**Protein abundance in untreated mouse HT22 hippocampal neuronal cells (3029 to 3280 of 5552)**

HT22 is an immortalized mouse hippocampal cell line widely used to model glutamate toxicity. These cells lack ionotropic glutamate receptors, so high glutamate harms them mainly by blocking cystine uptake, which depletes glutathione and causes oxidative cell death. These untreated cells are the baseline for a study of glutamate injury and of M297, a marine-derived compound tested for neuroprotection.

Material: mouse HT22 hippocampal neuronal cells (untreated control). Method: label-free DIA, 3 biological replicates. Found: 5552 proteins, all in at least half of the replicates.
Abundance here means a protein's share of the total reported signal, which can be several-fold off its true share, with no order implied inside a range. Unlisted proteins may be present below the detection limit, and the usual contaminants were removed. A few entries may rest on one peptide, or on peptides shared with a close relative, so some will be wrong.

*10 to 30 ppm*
{"Symbol": "Abhd14b", "Accession": "Q8VCR7", "Description": "Putative protein-lysine deacylase ABHD14B"}
{"Symbol": "Abi2", "Accession": "P62484", "Description": "Abl interactor 2"}
{"Symbol": "Acot3", "Accession": "Q9QYR7", "Description": "Acyl-coenzyme A thioesterase 3"}
{"Symbol": "Adam9", "Accession": "Q61072", "Description": "Disintegrin and metalloproteinase domain-containing protein 9"}
{"Symbol": "Adat2", "Accession": "Q6P6J0", "Description": "tRNA-specific adenosine deaminase 2"}
{"Symbol": "Ahctf1", "Accession": "Q8CJF7", "Description": "Protein ELYS"}
{"Symbol": "Aida", "Accession": "Q8C4Q6", "Description": "Axin interactor, dorsalization-associated protein"}
{"Symbol": "Aip", "Accession": "O08915", "Description": "AH receptor-interacting protein"}
{"Symbol": "Ak4", "Accession": "Q9WUR9", "Description": "Adenylate kinase 4, mitochondrial"}
{"Symbol": "Aldh1a7", "Accession": "O35945", "Description": "Aldehyde dehydrogenase, cytosolic 1"}
{"Symbol": "Aldh3b1", "Accession": "Q80VQ0", "Description": "Aldehyde dehydrogenase family 3 member B1"}
{"Symbol": "Aldh4a1", "Accession": "Q8CHT0", "Description": "Delta-1-pyrroline-5-carboxylate dehydrogenase, mitochondrial"}
{"Symbol": "Alg13", "Accession": "Q9D8C3", "Description": "UDP-N-acetylglucosamine transferase subunit ALG13"}
{"Symbol": "Arfgef2", "Accession": "A2A5R2", "Description": "Brefeldin A-inhibited guanine nucleotide-exchange protein 2"}
{"Symbol": "Arhgap17", "Accession": "Q3UIA2", "Description": "Rho GTPase-activating protein 17"}
{"Symbol": "Arhgap5", "Accession": "P97393", "Description": "Rho GTPase-activating protein 5"}
{"Symbol": "Arpc1a", "Accession": "Q9R0Q6", "Description": "Actin-related protein 2/3 complex subunit 1A"}
{"Symbol": "Bcl2", "Accession": "P10417", "Description": "Apoptosis regulator Bcl-2"}
{"Symbol": "Bloc1s1", "Accession": "O55102", "Description": "Biogenesis of lysosome-related organelles complex 1 subunit 1"}
{"Symbol": "Bloc1s2", "Accession": "Q9CWG9", "Description": "Biogenesis of lysosome-related organelles complex 1 subunit 2"}
{"Symbol": "Bola2", "Accession": "Q8BGS2", "Description": "BolA-like protein 2"}
{"Symbol": "Bst2", "Accession": "Q8R2Q8", "Description": "Bone marrow stromal antigen 2"}
{"Symbol": "Bysl", "Accession": "O54825", "Description": "Bystin"}
{"Symbol": "Camk1", "Accession": "Q91YS8", "Description": "Calcium/calmodulin-dependent protein kinase type 1"}
{"Symbol": "Cant1", "Accession": "Q8VCF1", "Description": "Soluble calcium-activated nucleotidase 1"}
{"Symbol": "Cask", "Accession": "O70589", "Description": "Peripheral plasma membrane protein CASK"}
{"Symbol": "Ccdc93", "Accession": "Q7TQK5", "Description": "Coiled-coil domain-containing protein 93"}
{"Symbol": "Cdc20", "Accession": "Q9JJ66", "Description": "Cell division cycle protein 20 homolog"}
{"Symbol": "Cdc42bpb", "Accession": "Q7TT50", "Description": "Serine/threonine-protein kinase MRCK beta"}
{"Symbol": "Cdk11b", "Accession": "P24788", "Description": "Cyclin-dependent kinase 11B"}
{"Symbol": "Celf1", "Accession": "P28659", "Description": "CUGBP Elav-like family member 1"}
{"Symbol": "Chaf1b", "Accession": "Q9D0N7", "Description": "Chromatin assembly factor 1 subunit B"}
{"Symbol": "Chchd1", "Accession": "Q9CQA6", "Description": "Small ribosomal subunit protein mS37"}
{"Symbol": "Chchd6", "Accession": "Q91VN4", "Description": "MICOS complex subunit Mic25"}
{"Symbol": "Chmp2a", "Accession": "Q9DB34", "Description": "Charged multivesicular body protein 2a"}
{"Symbol": "Cks1b", "Accession": "P61025", "Description": "Cyclin-dependent kinases regulatory subunit 1"}
{"Symbol": "Clcc1", "Accession": "Q99LI2", "Description": "Chloride channel CLIC-like protein 1"}
{"Symbol": "Clns1a", "Accession": "Q61189", "Description": "Methylosome subunit pICln"}
{"Symbol": "Cnot3", "Accession": "Q8K0V4", "Description": "CCR4-NOT transcription complex subunit 3"}
{"Symbol": "Crnkl1", "Accession": "P63154", "Description": "Crooked neck-like protein 1"}
{"Symbol": "Cuta", "Accession": "Q9CQ89", "Description": "Protein CutA"}
{"Symbol": "Dars2", "Accession": "Q8BIP0", "Description": "Aspartate--tRNA ligase, mitochondrial"}
{"Symbol": "Dcun1d5", "Accession": "Q9CXV9", "Description": "DCN1-like protein 5"}
{"Symbol": "Ddx20", "Accession": "Q9JJY4", "Description": "Probable ATP-dependent RNA helicase DDX20"}
{"Symbol": "Ddx27", "Accession": "Q921N6", "Description": "Probable ATP-dependent RNA helicase DDX27"}
{"Symbol": "Ddx50", "Accession": "Q99MJ9", "Description": "ATP-dependent RNA helicase DDX50"}
{"Symbol": "Ddx52", "Accession": "Q8K301", "Description": "Probable ATP-dependent RNA helicase DDX52"}
{"Symbol": "Desi1", "Accession": "Q9CQT7", "Description": "Desumoylating isopeptidase 1"}
{"Symbol": "Dhcr7", "Accession": "O88455", "Description": "7-dehydrocholesterol reductase"}
{"Symbol": "Dhrs13", "Accession": "Q5SS80", "Description": "Dehydrogenase/reductase SDR family member 13"}
{"Symbol": "Dhrs3", "Accession": "O88876", "Description": "Short-chain dehydrogenase/reductase 3"}
{"Symbol": "Dlgap5", "Accession": "Q8K4R9", "Description": "Disks large-associated protein 5"}
{"Symbol": "Dnajc2", "Accession": "P54103", "Description": "DnaJ homolog subfamily C member 2"}
{"Symbol": "Dnm1", "Accession": "P39053", "Description": "Dynamin-1"}
{"Symbol": "Dnmt3a", "Accession": "O88508", "Description": "DNA (cytosine-5)-methyltransferase 3A"}
{"Symbol": "Dpf2", "Accession": "Q61103", "Description": "Zinc finger protein ubi-d4"}
{"Symbol": "Dph2", "Accession": "Q9CR25", "Description": "2-(3-amino-3-carboxypropyl)histidine synthase subunit 2"}
{"Symbol": "Dr1", "Accession": "Q91WV0", "Description": "Protein Dr1"}
{"Symbol": "Ect2", "Accession": "Q07139", "Description": "Protein ECT2"}
{"Symbol": "Eif2d", "Accession": "Q61211", "Description": "Eukaryotic translation initiation factor 2D"}
{"Symbol": "Eif4e2", "Accession": "Q8BMB3", "Description": "Eukaryotic translation initiation factor 4E type 2"}
{"Symbol": "Elavl2", "Accession": "Q60899", "Description": "ELAV-like protein 2"}
{"Symbol": "Elovl5", "Accession": "Q8BHI7", "Description": "Very long chain fatty acid elongase 5"}
{"Symbol": "Elp2", "Accession": "Q91WG4", "Description": "Elongator complex protein 2"}
{"Symbol": "Ensa", "Accession": "P60840", "Description": "Alpha-endosulfine"}
{"Symbol": "Exoc2", "Accession": "Q9D4H1", "Description": "Exocyst complex component 2"}
{"Symbol": "Exoc4", "Accession": "O35382", "Description": "Exocyst complex component 4"}
{"Symbol": "Exoc7", "Accession": "O35250", "Description": "Exocyst complex component 7"}
{"Symbol": "Exosc1", "Accession": "Q9DAA6", "Description": "Exosome complex component CSL4"}
{"Symbol": "Exosc9", "Accession": "Q9JHI7", "Description": "Exosome complex component RRP45"}
{"Symbol": "Fam114a2", "Accession": "Q8VE88", "Description": "Protein FAM114A2"}
{"Symbol": "Fam50a", "Accession": "Q9WV03", "Description": "Protein FAM50A"}
{"Symbol": "Fars2", "Accession": "Q99M01", "Description": "Phenylalanine--tRNA ligase, mitochondrial"}
{"Symbol": "Fbxo7", "Accession": "Q3U7U3", "Description": "F-box only protein 7"}
{"Symbol": "Flad1", "Accession": "Q8R123", "Description": "FAD synthase"}
{"Symbol": "Gadd45gip1", "Accession": "Q9CR59", "Description": "Large ribosomal subunit protein mL64"}
{"Symbol": "Gak", "Accession": "Q99KY4", "Description": "Cyclin-G-associated kinase"}
{"Symbol": "Galns", "Accession": "Q571E4", "Description": "N-acetylgalactosamine-6-sulfatase"}
{"Symbol": "Gins2", "Accession": "Q9D600", "Description": "DNA replication complex GINS protein PSF2"}
{"Symbol": "Glrx", "Accession": "Q9QUH0", "Description": "Glutaredoxin-1"}
{"Symbol": "Gnpnat1", "Accession": "Q9JK38", "Description": "Glucosamine 6-phosphate N-acetyltransferase"}
{"Symbol": "Gpd1l", "Accession": "Q3ULJ0", "Description": "Glycerol-3-phosphate dehydrogenase 1-like protein"}
{"Symbol": "Grwd1", "Accession": "Q810D6", "Description": "Glutamate-rich WD repeat-containing protein 1"}
{"Symbol": "Gtf2e1", "Accession": "Q9D0D5", "Description": "General transcription factor IIE subunit 1"}
{"Symbol": "Hectd1", "Accession": "Q69ZR2", "Description": "E3 ubiquitin-protein ligase HECTD1"}
{"Symbol": "Homer3", "Accession": "Q99JP6", "Description": "Homer protein homolog 3"}
{"Symbol": "Hsf1", "Accession": "P38532", "Description": "Heat shock factor protein 1"}
{"Symbol": "Hspb8", "Accession": "Q9JK92", "Description": "Heat shock protein beta-8"}
{"Symbol": "Htatsf1", "Accession": "Q8BGC0", "Description": "17S U2 SnRNP complex component HTATSF1"}
{"Symbol": "Iah1", "Accession": "Q9DB29", "Description": "Isoamyl acetate-hydrolyzing esterase 1 homolog"}
{"Symbol": "Iba57", "Accession": "Q8CAK1", "Description": "Iron-sulfur cluster assembly factor IBA57, mitochondrial"}
{"Symbol": "Ifi35", "Accession": "Q9D8C4", "Description": "Interferon-induced 35 kDa protein homolog"}
{"Symbol": "Ift25", "Accession": "Q9D6H2", "Description": "Intraflagellar transport protein 25 homolog"}
{"Symbol": "Ints10", "Accession": "Q8K2A7", "Description": "Integrator complex subunit 10"}
{"Symbol": "Ints7", "Accession": "Q7TQK1", "Description": "Integrator complex subunit 7"}
{"Symbol": "Ipo4", "Accession": "Q8VI75", "Description": "Importin-4"}
{"Symbol": "Irf2bp1", "Accession": "Q8R3Y8", "Description": "Interferon regulatory factor 2-binding protein 1"}
{"Symbol": "Itgb5", "Accession": "O70309", "Description": "Integrin beta-5"}
{"Symbol": "Kdm4c", "Accession": "Q8VCD7", "Description": "Lysine-specific demethylase 4C"}
{"Symbol": "Kgd4", "Accession": "Q9CQX8", "Description": "Alpha-ketoglutarate dehydrogenase component 4"}
{"Symbol": "Kif18b", "Accession": "Q6PFD6", "Description": "Kinesin-like protein KIF18B"}
{"Symbol": "Kpna4", "Accession": "O35343", "Description": "Importin subunit alpha-3"}
{"Symbol": "Kras", "Accession": "P32883", "Description": "GTPase KRas"}
{"Symbol": "Larp4b", "Accession": "Q6A0A2", "Description": "La-related protein 4B"}
{"Symbol": "Lpgat1", "Accession": "Q91YX5", "Description": "Acyl-CoA:lysophosphatidylglycerol acyltransferase 1"}
{"Symbol": "Lrrc41", "Accession": "Q8K1C9", "Description": "Leucine-rich repeat-containing protein 41"}
{"Symbol": "Lrrc57", "Accession": "Q9D1G5", "Description": "Leucine-rich repeat-containing protein 57"}
{"Symbol": "Macrod1", "Accession": "Q922B1", "Description": "ADP-ribose glycohydrolase MACROD1"}
{"Symbol": "Malsu1", "Accession": "Q9CWV0", "Description": "Mitochondrial assembly of ribosomal large subunit protein 1"}
{"Symbol": "Map2k3", "Accession": "O09110", "Description": "Dual specificity mitogen-activated protein kinase kinase 3"}
{"Symbol": "Map2k4", "Accession": "P47809", "Description": "Dual specificity mitogen-activated protein kinase kinase 4"}
{"Symbol": "Map3k3", "Accession": "Q61084", "Description": "Mitogen-activated protein kinase kinase kinase 3"}
{"Symbol": "Map4k4", "Accession": "P97820", "Description": "Mitogen-activated protein kinase kinase kinase kinase 4"}
{"Symbol": "Mapk7", "Accession": "Q9WVS8", "Description": "Mitogen-activated protein kinase 7"}
{"Symbol": "Mblac2", "Accession": "Q8BL86", "Description": "Acyl-coenzyme A thioesterase MBLAC2"}
{"Symbol": "Mbtps1", "Accession": "Q9WTZ2", "Description": "Membrane-bound transcription factor site-1 protease"}
{"Symbol": "Mcmbp", "Accession": "Q8R3C0", "Description": "Mini-chromosome maintenance complex-binding protein"}
{"Symbol": "Mdc1", "Accession": "Q5PSV9", "Description": "Mediator of DNA damage checkpoint protein 1"}
{"Symbol": "Mfsd5", "Accession": "Q921Y4", "Description": "Molybdate-anion transporter"}
{"Symbol": "Mrpl11", "Accession": "Q9CQF0", "Description": "Large ribosomal subunit protein uL11m"}
{"Symbol": "Mrpl3", "Accession": "Q99N95", "Description": "Large ribosomal subunit protein uL3m"}
{"Symbol": "Mrpl38", "Accession": "Q8K2M0", "Description": "Large ribosomal subunit protein mL38"}
{"Symbol": "Mrps25", "Accession": "Q9D125", "Description": "Small ribosomal subunit protein mS25"}
{"Symbol": "Mterf3", "Accession": "Q8R3J4", "Description": "Transcription termination factor 3, mitochondrial"}
{"Symbol": "Mtmr2", "Accession": "Q9Z2D1", "Description": "Phosphatidylinositol-3,5-bisphosphate 3-phosphatase MTMR2"}
{"Symbol": "Myo9b", "Accession": "Q9QY06", "Description": "Unconventional myosin-IXb"}
{"Symbol": "Nbn", "Accession": "Q9R207", "Description": "Nibrin"}
{"Symbol": "Ncapd3", "Accession": "Q6ZQK0", "Description": "Condensin-2 complex subunit D3"}
{"Symbol": "Ndufa6", "Accession": "Q9CQZ5", "Description": "NADH dehydrogenase [ubiquinone] 1 alpha subcomplex subunit 6"}
{"Symbol": "Ndufs5", "Accession": "Q99LY9", "Description": "NADH dehydrogenase [ubiquinone] iron-sulfur protein 5"}
{"Symbol": "Ndufs6", "Accession": "P52503", "Description": "NADH dehydrogenase [ubiquinone] iron-sulfur protein 6, mitochondrial"}
{"Symbol": "Necap2", "Accession": "Q9D1J1", "Description": "Adaptin ear-binding coat-associated protein 2"}
{"Symbol": "Nfyb", "Accession": "P63139", "Description": "Nuclear transcription factor Y subunit beta"}
{"Symbol": "Nmt2", "Accession": "O70311", "Description": "Glycylpeptide N-tetradecanoyltransferase 2"}
{"Symbol": "Noc4l", "Accession": "Q8BHY2", "Description": "Nucleolar complex protein 4 homolog"}
{"Symbol": "Nol10", "Accession": "Q5RJG1", "Description": "Nucleolar protein 10"}
{"Symbol": "Nol9", "Accession": "Q3TZX8", "Description": "Polynucleotide 5'-hydroxyl-kinase NOL9"}
{"Symbol": "Nop14", "Accession": "Q8R3N1", "Description": "Nucleolar protein 14"}
{"Symbol": "Nr2f2", "Accession": "P43135", "Description": "COUP transcription factor 2"}
{"Symbol": "Nras", "Accession": "P08556", "Description": "GTPase NRas"}
{"Symbol": "Nudt4", "Accession": "Q8R2U6", "Description": "Diphosphoinositol polyphosphate phosphohydrolase 2"}
{"Symbol": "Nup58", "Accession": "Q8R332", "Description": "Nucleoporin p58/p45"}
{"Symbol": "Nvl", "Accession": "Q9DBY8", "Description": "Nuclear valosin-containing protein-like"}
{"Symbol": "Obsl1", "Accession": "D3YYU8", "Description": "Obscurin-like protein 1"}
{"Symbol": "Orc4", "Accession": "O88708", "Description": "Origin recognition complex subunit 4"}
{"Symbol": "Ormdl1", "Accession": "Q921I0", "Description": "ORM1-like protein 1"}
{"Symbol": "Osbpl8", "Accession": "B9EJ86", "Description": "Oxysterol-binding protein-related protein 8"}
{"Symbol": "Pak4", "Accession": "Q8BTW9", "Description": "Serine/threonine-protein kinase PAK 4"}
{"Symbol": "Pakap", "Accession": "O54931", "Description": "PALM2-AKAP2 fusion protein"}
{"Symbol": "Parp10", "Accession": "Q8CIE4", "Description": "Protein mono-ADP-ribosyltransferase PARP10"}
{"Symbol": "Parva", "Accession": "Q9EPC1", "Description": "Alpha-parvin"}
{"Symbol": "Parvb", "Accession": "Q9ES46", "Description": "Beta-parvin"}
{"Symbol": "Pawr", "Accession": "Q925B0", "Description": "PRKC apoptosis WT1 regulator protein"}
{"Symbol": "Pdgfra", "Accession": "P26618", "Description": "Platelet-derived growth factor receptor alpha"}
{"Symbol": "Phc2", "Accession": "Q9QWH1", "Description": "Polyhomeotic-like protein 2"}
{"Symbol": "Phc3", "Accession": "Q8CHP6", "Description": "Polyhomeotic-like protein 3"}
{"Symbol": "Phf2", "Accession": "Q9WTU0", "Description": "Lysine-specific demethylase PHF2"}
{"Symbol": "Phf6", "Accession": "Q9D4J7", "Description": "PHD finger protein 6"}
{"Symbol": "Phpt1", "Accession": "Q9DAK9", "Description": "14 kDa phosphohistidine phosphatase"}
{"Symbol": "Pkd2", "Accession": "O35245", "Description": "Polycystin-2"}
{"Symbol": "Pkn2", "Accession": "Q8BWW9", "Description": "Serine/threonine-protein kinase N2"}
{"Symbol": "Plcd1", "Accession": "Q8R3B1", "Description": "1-phosphatidylinositol 4,5-bisphosphate phosphodiesterase delta-1"}
{"Symbol": "Plk1", "Accession": "Q07832", "Description": "Serine/threonine-protein kinase PLK1"}
{"Symbol": "Pmm2", "Accession": "Q9Z2M7", "Description": "Phosphomannomutase 2"}
{"Symbol": "Poldip3", "Accession": "Q8BG81", "Description": "Polymerase delta-interacting protein 3"}
{"Symbol": "Polr1a", "Accession": "O35134", "Description": "DNA-directed RNA polymerase I subunit RPA1"}
{"Symbol": "Polr1e", "Accession": "Q8K202", "Description": "DNA-directed RNA polymerase I subunit RPA49"}
{"Symbol": "Polr2j", "Accession": "O08740", "Description": "DNA-directed RNA polymerase II subunit RPB11"}
{"Symbol": "Ppil3", "Accession": "Q9D6L8", "Description": "Peptidyl-prolyl cis-trans isomerase-like 3"}
{"Symbol": "Ppp1r2", "Accession": "Q9DCL8", "Description": "Protein phosphatase inhibitor 2"}
{"Symbol": "Ppp1r8", "Accession": "Q8R3G1", "Description": "Nuclear inhibitor of protein phosphatase 1"}
{"Symbol": "Ppp2r2a", "Accession": "Q6P1F6", "Description": "Serine/threonine-protein phosphatase 2A 55 kDa regulatory subunit B alpha isoform"}
{"Symbol": "Ppp6c", "Accession": "Q9CQR6", "Description": "Serine/threonine-protein phosphatase 6 catalytic subunit"}
{"Symbol": "Prrc2a", "Accession": "Q7TSC1", "Description": "Protein PRRC2A"}
{"Symbol": "Psmg4", "Accession": "P0C7N9", "Description": "Proteasome assembly chaperone 4"}
{"Symbol": "Ptx3", "Accession": "P48759", "Description": "Pentraxin-related protein PTX3"}
{"Symbol": "Pxn", "Accession": "Q8VI36", "Description": "Paxillin"}
{"Symbol": "Q8WUR0", "Accession": "Q8WUR0", "Description": "Protein C19orf12 homolog"}
{"Symbol": "Q9CYI0", "Accession": "Q9CYI0", "Description": "Protein Njmu-R1"}
{"Symbol": "Q9D937", "Accession": "Q9D937", "Description": "Uncharacterized protein C11orf98 homolog"}
{"Symbol": "Rab4b", "Accession": "Q91ZR1", "Description": "Ras-related protein Rab-4B"}
{"Symbol": "Rad18", "Accession": "Q9QXK2", "Description": "E3 ubiquitin-protein ligase RAD18"}
{"Symbol": "Rbm12", "Accession": "Q8R4X3", "Description": "RNA-binding protein 12"}
{"Symbol": "Rbm27", "Accession": "Q5SFM8", "Description": "RNA-binding protein 27"}
{"Symbol": "Rhot2", "Accession": "Q8JZN7", "Description": "Mitochondrial Rho GTPase 2"}
{"Symbol": "Rnf20", "Accession": "Q5DTM8", "Description": "E3 ubiquitin-protein ligase BRE1A"}
{"Symbol": "Rpap3", "Accession": "Q9D706", "Description": "RNA polymerase II-associated protein 3"}
{"Symbol": "Rpp30", "Accession": "O88796", "Description": "Ribonuclease P protein subunit p30"}
{"Symbol": "Rusf1", "Accession": "Q91W34", "Description": "RUS family member 1"}
{"Symbol": "Scyl1", "Accession": "Q9EQC5", "Description": "N-terminal kinase-like protein"}
{"Symbol": "Sdhaf2", "Accession": "Q8C6I2", "Description": "Succinate dehydrogenase assembly factor 2, mitochondrial"}
{"Symbol": "Seh1l", "Accession": "Q8R2U0", "Description": "Nucleoporin SEH1"}
{"Symbol": "Serpina3n", "Accession": "Q91WP6", "Description": "Serine protease inhibitor A3N"}
{"Symbol": "Setd3", "Accession": "Q91WC0", "Description": "Actin-histidine N-methyltransferase"}
{"Symbol": "Sik3", "Accession": "Q6P4S6", "Description": "Serine/threonine-protein kinase SIK3"}
{"Symbol": "Sin3a", "Accession": "Q60520", "Description": "Paired amphipathic helix protein Sin3a"}
{"Symbol": "Slc12a6", "Accession": "Q924N4", "Description": "Solute carrier family 12 member 6"}
{"Symbol": "Slc38a4", "Accession": "Q8R1S9", "Description": "Sodium-coupled neutral amino acid transporter 4"}
{"Symbol": "Slc4a4", "Accession": "O88343", "Description": "Electrogenic sodium bicarbonate cotransporter 1"}
{"Symbol": "Slc4a7", "Accession": "Q8BTY2", "Description": "Sodium bicarbonate cotransporter 3"}
{"Symbol": "Slc7a6", "Accession": "Q8BGK6", "Description": "Y+L amino acid transporter 2"}
{"Symbol": "Slf2", "Accession": "Q6P9P0", "Description": "SMC5-SMC6 complex localization factor protein 2"}
{"Symbol": "Smarcad1", "Accession": "Q04692", "Description": "SWI/SNF-related matrix-associated actin-dependent regulator of chromatin subfamily A containing DEAD/H box 1"}
{"Symbol": "Smg5", "Accession": "Q6ZPY2", "Description": "Nonsense-mediated mRNA decay factor SMG5"}
{"Symbol": "Smyd3", "Accession": "Q9CWR2", "Description": "Histone-lysine N-methyltransferase SMYD3"}
{"Symbol": "Snrpc", "Accession": "Q62241", "Description": "U1 small nuclear ribonucleoprotein C"}
{"Symbol": "Soat1", "Accession": "Q61263", "Description": "Sterol O-acyltransferase 1"}
{"Symbol": "Sqle", "Accession": "P52019", "Description": "Squalene monooxygenase"}
{"Symbol": "Src", "Accession": "P05480", "Description": "Proto-oncogene tyrosine-protein kinase Src"}
{"Symbol": "Srpk1", "Accession": "O70551", "Description": "SRSF protein kinase 1"}
{"Symbol": "Stag1", "Accession": "Q9D3E6", "Description": "Cohesin subunit SA-1"}
{"Symbol": "Stk11", "Accession": "Q9WTK7", "Description": "Serine/threonine-protein kinase STK11"}
{"Symbol": "Stk38", "Accession": "Q91VJ4", "Description": "Serine/threonine-protein kinase 38"}
{"Symbol": "Stk39", "Accession": "Q9Z1W9", "Description": "STE20/SPS1-related proline-alanine-rich protein kinase"}
{"Symbol": "Stx4", "Accession": "P70452", "Description": "Syntaxin-4"}
{"Symbol": "Stx8", "Accession": "O88983", "Description": "Syntaxin-8"}
{"Symbol": "Supt6h", "Accession": "Q62383", "Description": "Transcription elongation factor SPT6"}
{"Symbol": "Tfrc", "Accession": "Q62351", "Description": "Transferrin receptor protein 1"}
{"Symbol": "Timm10b", "Accession": "Q9WV96", "Description": "Mitochondrial import inner membrane translocase subunit Tim10 B"}
{"Symbol": "Tjp2", "Accession": "Q9Z0U1", "Description": "Tight junction protein 2"}
{"Symbol": "Tk1", "Accession": "P04184", "Description": "Thymidine kinase, cytosolic"}
{"Symbol": "Tlcd1", "Accession": "Q99JT6", "Description": "TLC domain-containing protein 1"}
{"Symbol": "Tmem245", "Accession": "B1AZA5", "Description": "Transmembrane protein 245"}
{"Symbol": "Tmem41a", "Accession": "Q9D8U2", "Description": "Transmembrane protein 41A"}
{"Symbol": "Tnks1bp1", "Accession": "P58871", "Description": "182 kDa tankyrase-1-binding protein"}
{"Symbol": "Tnpo2", "Accession": "Q99LG2", "Description": "Transportin-2"}
{"Symbol": "Tollip", "Accession": "Q9QZ06", "Description": "Toll-interacting protein"}
{"Symbol": "Tor2a", "Accession": "P0C7W3", "Description": "Prosalusin"}
{"Symbol": "Trim32", "Accession": "Q8CH72", "Description": "E3 ubiquitin-protein ligase TRIM32"}
{"Symbol": "Trip12", "Accession": "G5E870", "Description": "E3 ubiquitin-protein ligase TRIP12"}
{"Symbol": "Tuba4a", "Accession": "P68368", "Description": "Tubulin alpha-4A chain"}
{"Symbol": "Txndc15", "Accession": "Q6P6J9", "Description": "Thioredoxin domain-containing protein 15"}
{"Symbol": "Ube2v1", "Accession": "Q9CZY3", "Description": "Ubiquitin-conjugating enzyme E2 variant 1"}
{"Symbol": "Usp24", "Accession": "B1AY13", "Description": "Ubiquitin carboxyl-terminal hydrolase 24"}
{"Symbol": "Usp40", "Accession": "Q8BWR4", "Description": "Ubiquitin carboxyl-terminal hydrolase 40"}
{"Symbol": "Utp15", "Accession": "Q8C7V3", "Description": "U3 small nucleolar RNA-associated protein 15 homolog"}
{"Symbol": "Utp6", "Accession": "Q8VCY6", "Description": "U3 small nucleolar RNA-associated protein 6 homolog"}
{"Symbol": "Vav3", "Accession": "Q9R0C8", "Description": "Guanine nucleotide exchange factor VAV3"}
{"Symbol": "Vcpip1", "Accession": "Q8CDG3", "Description": "Deubiquitinating protein VCPIP1"}
{"Symbol": "Vps37c", "Accession": "Q8R105", "Description": "Vacuolar protein sorting-associated protein 37C"}
{"Symbol": "Vps45", "Accession": "P97390", "Description": "Vacuolar protein sorting-associated protein 45"}
{"Symbol": "Washc1", "Accession": "Q8VDD8", "Description": "WASH complex subunit 1"}
{"Symbol": "Wdr26", "Accession": "Q8C6G8", "Description": "WD repeat-containing protein 26"}
{"Symbol": "Wdr46", "Accession": "Q9Z0H1", "Description": "WD repeat-containing protein 46"}
{"Symbol": "Xrcc1", "Accession": "Q60596", "Description": "DNA repair protein XRCC1"}
{"Symbol": "Yif1b", "Accession": "Q9CX30", "Description": "Protein YIF1B"}
{"Symbol": "Yipf3", "Accession": "Q3UDR8", "Description": "Protein YIPF3"}
{"Symbol": "Ythdf3", "Accession": "Q8BYK6", "Description": "YTH domain-containing family protein 3"}
{"Symbol": "Zdhhc21", "Accession": "Q9D270", "Description": "Palmitoyltransferase ZDHHC21"}
{"Symbol": "Zng1", "Accession": "Q8VEH6", "Description": "Zinc-regulated GTPase metalloprotein activator 1"}
{"Symbol": "Zpr1", "Accession": "Q62384", "Description": "Zinc finger protein ZPR1"}
{"Symbol": "Zyg11b", "Accession": "Q3UFS0", "Description": "Protein zyg-11 homolog B"}